Title: Gallus gallus CA2 Carbonic anhydrase 2

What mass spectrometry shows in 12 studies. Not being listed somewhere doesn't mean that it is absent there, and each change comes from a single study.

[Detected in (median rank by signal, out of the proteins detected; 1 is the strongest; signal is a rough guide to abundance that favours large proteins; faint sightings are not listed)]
egg tooth — #63 of 1400 (1 study)
upper beak epithelium — #91 of 1500 (1 study)
blood plasma — #63 of 660 (1 study)
breast muscle — #160 of 840 (2 studies, 140 to 180)
liver — #380 of 3300 (2 studies, 350 to 420)
brain — #540 of 6300 (1 study)
midbrain — #1000 of 5800 (1 study)
bursa of Fabricius (Gallus gallus with Reticuloendotheliosis virus) — #1000 of 5600 (1 study)
skeletal muscle — #460 of 1000 (1 study)

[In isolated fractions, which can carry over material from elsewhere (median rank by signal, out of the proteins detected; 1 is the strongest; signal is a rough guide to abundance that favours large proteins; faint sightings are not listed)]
pectoralis major muscle, sarcoplasmic reticulum — #190 of 1700 (1 study)

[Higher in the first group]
0.2 µm-filtered soluble fraction of 24-h composite wastewater from the inlets of 10 wastewater treatment plants in Catalonia; July vs December sampling: 6.2-fold (n=10)

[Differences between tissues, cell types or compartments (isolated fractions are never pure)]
Gallus gallus embryo cells; migrasomes (collagen) vs cell body: 2.8-fold lower (n=3)
Gallus gallus embryo cells; migrasomes (trypsin) vs cell body: 3.5-fold lower (n=2)